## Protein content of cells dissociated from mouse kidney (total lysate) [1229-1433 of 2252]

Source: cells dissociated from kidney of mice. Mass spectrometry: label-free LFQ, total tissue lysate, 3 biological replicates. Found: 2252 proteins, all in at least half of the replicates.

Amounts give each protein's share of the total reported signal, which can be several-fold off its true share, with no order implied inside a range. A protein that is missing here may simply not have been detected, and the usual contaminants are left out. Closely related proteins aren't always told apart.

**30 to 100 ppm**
Actr2
App
Atpaf1
B2m
Cdh1
Cers2
Ckap4
Cope
Dcakd
Dmac2l
Dnm1l
Ebp
Ecsit
Eef1d
Fam234a
Gars1
Gatb
Gltp
Gss
Hars1
Lamb1
Mrpl2
Mrpl50
Mrpl53
Mrps2
Mrps25
Ndufv3
Nqo1
Odr4
Opa3
Pam16
Pars2
Pcbp2
Pdpr
Phpt1
Pnpo
Preb
Psmb5
Psmd3
Psmd7
Pxmp4
Rab8b
Rala
Rbp4
Rnaset2b/Rnaset2a
Rpl15
Rpl22
Rps7
Sdhaf2
Sec31a
Sirt3
Slc16a1
Slc25a25
Stip1
Tmed9
Tmx2
Vat1
Vps26a
Ybx1
Yme1l1

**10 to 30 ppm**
Aars1
Abhd10
Abhd3
Acot8
Adam10
Ap2m1
Apoe
Arl6ip1
Arpc1a
Aspa
Asph
Atp6v1f
Bloc1s5
Btd
Cadm4
Cdipt
Cisd3
Clptm1
Clta
Cnpy3
Coq8b
Crocc
Ctbs
Cyp27a1
Cyp4b1
Cystm1
Dhx9
Dpp3
Eef1b
Eif3c
Eif4a3
Emc3
Eprs1
Esam
Esyt1
Fabp4
Flot1
Gaa
Galk2
Gdi1
Gfer
Gpam
Gpd1l
Gstm2
H2-K1
Higd1a
Hnrnpa2b1
Hpd
Hsd3b1
Hsdl1
Isoc1
Itpr2
Kars1
Klk1
Kynu
Lamtor5
Lmf2
Lnpep
Lyrm4
Lyrm7
Mars2
Mat2a
Mavs
Mgst1
Mia2
Micos13
Mocs1
Mrpl17
Mrpl38
Mrps18b
Msrb2
Mtap
Mtfp1
Mtif2
Mtnd4
Myo6
Nars1
Ndufaf6
Nme3
Nqo2
Nsfl1c
Nudt12
Nudt2
Otub1
Pcmt1
Pcyt1a
Pdcd6ip
Pgrmc2
Pls3
Pon3
Ppp1cb
Prep
Prkcd
Psma2
Psma3
Psmc5
Psmd1
Psme1
Ptcd2
Ptma
Ptpmt1
Rab24
Ranbp2
Rars1
Rcn2
Rer1
Rnpep
Rpl26
Rpl27a
Rpl35a
Rpl37a
Scamp1
Scly
Sco2
Sdf2
Slc25a22
Slc25a36
Slc30a9
Slc5a3
Slc5a9
Slc6a13
Slco1a6
Smpd2
Ssr1
Stx7
Stxbp2
Synj2bp
Sypl1
Tacstd2
Them6
Timm21
Tmem120a
Tmem186
Tor1aip1
Tpm2
Trmu
Trnt1
Twf1
Txndc12
Ube2n
Uchl3
Ugt1a6
Urod
Wars2
Yes1